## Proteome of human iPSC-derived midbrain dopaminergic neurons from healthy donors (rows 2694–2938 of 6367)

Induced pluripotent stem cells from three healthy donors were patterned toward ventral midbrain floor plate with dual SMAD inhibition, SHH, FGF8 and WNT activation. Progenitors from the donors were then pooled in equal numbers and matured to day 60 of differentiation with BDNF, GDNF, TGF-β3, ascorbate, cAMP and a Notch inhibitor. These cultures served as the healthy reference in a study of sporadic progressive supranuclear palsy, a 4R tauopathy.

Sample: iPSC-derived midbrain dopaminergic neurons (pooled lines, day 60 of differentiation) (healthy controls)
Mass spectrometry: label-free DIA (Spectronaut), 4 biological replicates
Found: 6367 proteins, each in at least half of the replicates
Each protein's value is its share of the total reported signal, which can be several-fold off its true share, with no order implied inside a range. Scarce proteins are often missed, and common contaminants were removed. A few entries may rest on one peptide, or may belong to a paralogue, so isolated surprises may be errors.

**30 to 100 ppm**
symbol,name
ABCC1,Multidrug resistance-associated protein 1
ABCF2,ATP-binding cassette sub-family F member 2
ABLIM2,Actin-binding LIM protein 2
ABLIM3,Actin-binding LIM protein 3
ACAD8,"Isobutyryl-CoA dehydrogenase, mitochondrial"
ACSF2,"Medium-chain acyl-CoA ligase ACSF2, mitochondrial"
ACSS2,"Acetyl-coenzyme A synthetase, cytoplasmic"
ADI1,Acireductone dioxygenase
ADSL,Adenylosuccinate lyase
AFAP1,Actin filament-associated protein 1
AGO2,Protein argonaute-2
AHCYL2,Adenosylhomocysteinase 3
APOOL,MICOS complex subunit MIC27
ARHGEF2,Rho guanine nucleotide exchange factor 2
ARL2BP,ADP-ribosylation factor-like protein 2-binding protein
ARMC10,Armadillo repeat-containing protein 10
ASPSCR1,Tether containing UBX domain for GLUT4
ATL2,Atlastin-2
ATP6AP2,Renin receptor
AUH,"Methylglutaconyl-CoA hydratase, mitochondrial"
C6orf132,Uncharacterized protein C6orf132
CAMK4,Calcium/calmodulin-dependent protein kinase type IV
CARS2,"Probable cysteine--tRNA ligase, mitochondrial"
CASP6,Caspase-6
CCDC124,Coiled-coil domain-containing protein 124
CCDC47,PAT complex subunit CCDC47
CD55,Complement decay-accelerating factor
CDH13,Cadherin-13
CELF1,CUGBP Elav-like family member 1
CELF4,CUGBP Elav-like family member 4
CETN2,Centrin-2
CHRNG,Acetylcholine receptor subunit gamma
CHUK,Inhibitor of nuclear factor kappa-B kinase subunit alpha
CIAO2B,Cytosolic iron-sulfur assembly component 2B
CMC1,COX assembly mitochondrial protein homolog
CNPY4,Protein canopy homolog 4
COL11A2,Collagen alpha-2(XI) chain
COL4A2,Collagen alpha-2(IV) chain
COPZ2,Coatomer subunit zeta-2
CPOX,"Oxygen-dependent coproporphyrinogen-III oxidase, mitochondrial"
CPT1A,"Carnitine O-palmitoyltransferase 1, liver isoform"
CRYAA,Alpha-crystallin A chain
CTBP2,C-terminal-binding protein 2
CTNNBL1,Beta-catenin-like protein 1
DCPS,m7GpppX diphosphatase
DDRGK1,DDRGK domain-containing protein 1
DDX3Y,ATP-dependent RNA helicase DDX3Y
DPCD,Protein DPCD
DRAP1,Dr1-associated corepressor
DSP,Desmoplakin
EHMT2,Histone-lysine N-methyltransferase EHMT2
EI24,Etoposide-induced protein 2.4 homolog
EMC2,ER membrane protein complex subunit 2
EXOC1,Exocyst complex component 1
EXOC2,Exocyst complex component 2
EXOC4,Exocyst complex component 4
EXOC6B,Exocyst complex component 6B
EXOC7,Exocyst complex component 7
EXOG,"Nuclease EXOG, mitochondrial"
FAF1,FAS-associated factor 1
FAM169A,Soluble lamin-associated protein of 75 kDa
FCGRT,IgG receptor FcRn large subunit p51
FLAD1,FAD synthase
FN3KRP,Ketosamine-3-kinase
FXN,"Frataxin, mitochondrial"
FXR1,RNA-binding protein FXR1
GBE1,"1,4-alpha-glucan-branching enzyme"
GFM1,"Elongation factor G, mitochondrial"
GFRA2,GDNF family receptor alpha-2
GNA13,Guanine nucleotide-binding protein subunit alpha-13
GNG4,Guanine nucleotide-binding protein G(I)/G(S)/G(O) subunit gamma-4
GNG5,Guanine nucleotide-binding protein G(I)/G(S)/G(O) subunit gamma-5
GOLM2,Protein GOLM2
GOLPH3,Golgi phosphoprotein 3
GOPC,Golgi-associated PDZ and coiled-coil motif-containing protein
GP2,Pancreatic secretory granule membrane major glycoprotein GP2
GPSM1,G-protein-signaling modulator 1
GRK2,Beta-adrenergic receptor kinase 1
GSPT2,Eukaryotic peptide chain release factor GTP-binding subunit ERF3B
GSTZ1,Maleylacetoacetate isomerase
H2AX,Histone H2AX
HDDC2,5'-deoxynucleotidase HDDC2
HDHD3,Haloacid dehalogenase-like hydrolase domain-containing protein 3
HIKESHI,Protein Hikeshi
IFITM2,Interferon-induced transmembrane protein 2
IGBP1,Immunoglobulin-binding protein 1
IGLON5,IgLON family member 5
ITGA2,Integrin alpha-2
JAM3,Junctional adhesion molecule C
KANK4,KN motif and ankyrin repeat domain-containing protein 4
KATNAL1,Katanin p60 ATPase-containing subunit A-like 1
KDSR,3-ketodihydrosphingosine reductase
KLC2,Kinesin light chain 2
KPNA6,Importin subunit alpha-7
LNPEP,Leucyl-cystinyl aminopeptidase
LRRC4B,Leucine-rich repeat-containing protein 4B
LRSAM1,E3 ubiquitin-protein ligase LRSAM1
LTBP1,Latent-transforming growth factor beta-binding protein 1
MAGOH,Protein mago nashi homolog
MAGT1,Dolichyl-diphosphooligosaccharide--protein glycosyltransferase subunit MAGT1
MALT1,Mucosa-associated lymphoid tissue lymphoma translocation protein 1
MAP4K4,Mitogen-activated protein kinase kinase kinase kinase 4
MAVS,Mitochondrial antiviral-signaling protein
MCCC2,"Methylcrotonoyl-CoA carboxylase beta chain, mitochondrial"
MCRIP1,Mapk-regulated corepressor-interacting protein 1
MINPP1,Multiple inositol polyphosphate phosphatase 1
MRE11,Double-strand break repair protein MRE11
MRPL1,Large ribosomal subunit protein uL1m
MRPL13,Large ribosomal subunit protein uL13m
MRPL15,Large ribosomal subunit protein uL15m
MRPL21,Large ribosomal subunit protein bL21m
MRPL22,Large ribosomal subunit protein uL22m
MRPL45,Large ribosomal subunit protein mL45
MRPL58,Large ribosomal subunit protein mL62
MRPS14,Small ribosomal subunit protein uS14m
MRPS28,Small ribosomal subunit protein bS1m
MRPS31,Small ribosomal subunit protein mS31
MRPS7,Small ribosomal subunit protein uS7m
MTHFD1L,"Monofunctional C1-tetrahydrofolate synthase, mitochondrial"
MTHFD2,"Bifunctional methylenetetrahydrofolate dehydrogenase/cyclohydrolase, mitochondrial"
MTX1,Metaxin-1
MTX2,Metaxin-2
MVK,Mevalonate kinase
MYL6B,Myosin light chain 6B
MYOF,Myoferlin
NAA50,N-alpha-acetyltransferase 50
NAT14,Probable N-acetyltransferase 14
NAT8,N-acetyltransferase 8
NEK9,Serine/threonine-protein kinase Nek9
NID1,Nidogen-1
NIT1,Deaminated glutathione amidase
NOL3,Nucleolar protein 3
NOL9,Polynucleotide 5'-hydroxyl-kinase NOL9
NRAS,GTPase NRas
NRP1,Neuropilin-1
NRXN2,Neurexin-2
NTF3,Neurotrophin-3
NUBP1,Cytosolic Fe-S cluster assembly factor NUBP1
OLFML1,Olfactomedin-like protein 1
P4HTM,Transmembrane prolyl 4-hydroxylase
PARP1,Poly [ADP-ribose] polymerase 1
PCDH10,Protocadherin-10
PDCD4,Programmed cell death protein 4
PEX5,Peroxisomal targeting signal 1 receptor
PIP5K1C,Phosphatidylinositol 4-phosphate 5-kinase type-1 gamma
PKP3,Plakophilin-3
PLXNA1,Plexin-A1
PMF1,Polyamine-modulated factor 1
PML,Protein PML
PNPO,Pyridoxine-5'-phosphate oxidase
PPIH,Peptidyl-prolyl cis-trans isomerase H
PPIP5K2,Inositol hexakisphosphate and diphosphoinositol-pentakisphosphate kinase 2
PPP1R11,E3 ubiquitin-protein ligase PPP1R11
PPP2R5C,Serine/threonine-protein phosphatase 2A 56 kDa regulatory subunit gamma isoform
PPP4C,Serine/threonine-protein phosphatase 4 catalytic subunit
PPP6C,Serine/threonine-protein phosphatase 6 catalytic subunit
PPP6R2,Serine/threonine-protein phosphatase 6 regulatory subunit 2
PRKAR1B,cAMP-dependent protein kinase type I-beta regulatory subunit
PRPF31,U4/U6 small nuclear ribonucleoprotein Prp31
PRRC2A,Protein PRRC2A
PRUNE1,Exopolyphosphatase PRUNE1
PTPN23,Tyrosine-protein phosphatase non-receptor type 23
PTPRA,Receptor-type tyrosine-protein phosphatase alpha
PTPRF,Receptor-type tyrosine-protein phosphatase F
PTPRS,Receptor-type tyrosine-protein phosphatase S
PTRH2,"Peptidyl-tRNA hydrolase 2, mitochondrial"
PURB,Transcriptional regulator protein Pur-beta
PVR,Poliovirus receptor
RAB22A,Ras-related protein Rab-22A
RAD50,DNA repair protein RAD50
RAI14,Ankycorbin
RAMAC,RNA guanine-N7 methyltransferase activating subunit
RANBP2,E3 SUMO-protein ligase RanBP2
RASA2,Ras GTPase-activating protein 2
RETREG3,Reticulophagy regulator 3
RFTN1,Raftlin
RNPS1,RNA-binding protein with serine-rich domain 1
RPL26,Large ribosomal subunit protein uL24
RPL35,Large ribosomal subunit protein uL29
RPL36A,Large ribosomal subunit protein eL42
RRAGA,Ras-related GTP-binding protein A
RRM1,Ribonucleoside-diphosphate reductase large subunit
RUSF1,RUS family member 1
SAMHD1,Deoxynucleoside triphosphate triphosphohydrolase SAMHD1
SCN3B,Sodium channel regulatory subunit beta-3
SCYL2,SCY1-like protein 2
SDC2,Syndecan-2
SEC16A,Protein transport protein Sec16A
SEL1L,Protein sel-1 homolog 1
SELENOM,Selenoprotein M
SIRT2,NAD-dependent protein deacetylase sirtuin-2
SLC16A3,Monocarboxylate transporter 4
SLC35B2,Adenosine 3'-phospho 5'-phosphosulfate transporter 1
SLIT1,Slit homolog 1 protein
SMARCA4,SWI/SNF-related matrix-associated actin-dependent regulator of chromatin subfamily A member 4
SMC3,Structural maintenance of chromosomes protein 3
SNRPF,Small nuclear ribonucleoprotein F
SON,Protein SON
SORD,Sorbitol dehydrogenase
SPG21,Maspardin
SQOR,"Sulfide:quinone oxidoreductase, mitochondrial"
SRGAP3,SLIT-ROBO Rho GTPase-activating protein 3
STAU1,Double-stranded RNA-binding protein Staufen homolog 1
STMN3,Stathmin-3
STRBP,Spermatid perinuclear RNA-binding protein
STRIP1,Striatin-interacting protein 1
STUB1,E3 ubiquitin-protein ligase CHIP
SUGP2,SURP and G-patch domain-containing protein 2
SYNPO,Synaptopodin
SYVN1,E3 ubiquitin-protein ligase synoviolin
TBC1D9B,TBC1 domain family member 9B
TBCE,Tubulin-specific chaperone E
TCAF1,TRPM8 channel-associated factor 1
TENM3,Teneurin-3
TFCP2,Alpha-globin transcription factor CP2
THBS3,Thrombospondin-3
TMEM119,Transmembrane protein 119
TMEM126A,Transmembrane protein 126A
TMEM167B,Protein kish-B
TMEM214,Transmembrane protein 214
TMSB15A/TMSB15B,Thymosin beta-15A
TOMM20,Mitochondrial import receptor subunit TOM20 homolog
TOR1AIP1,Torsin-1A-interacting protein 1
TP53I11,Tumor protein p53-inducible protein 11
TRAPPC6B,Trafficking protein particle complex subunit 6B
TRIM3,Tripartite motif-containing protein 3
TSC22D4,TSC22 domain family protein 4
TXNIP,Thioredoxin-interacting protein
TXNL4A,Thioredoxin-like protein 4A
UBE2O,(E3-independent) E2 ubiquitin-conjugating enzyme
UNC45A,Protein unc-45 homolog A
VAMP7,Vesicle-associated membrane protein 7
VANGL2,Vang-like protein 2
VASP,Vasodilator-stimulated phosphoprotein
VMP1,Vacuole membrane protein 1
VPS33B,Vacuolar protein sorting-associated protein 33B
VPS36,Vacuolar protein-sorting-associated protein 36
VTI1A,Vesicle transport through interaction with t-SNAREs homolog 1A
WDR18,WD repeat-containing protein 18
WDR64,WD repeat-containing protein 64
WLS,Protein wntless homolog
YIF1A,Protein YIF1A
ZCCHC3,Zinc finger CCHC domain-containing protein 3
ZFPL1,Zinc finger protein-like 1
ZPR1,Zinc finger protein ZPR1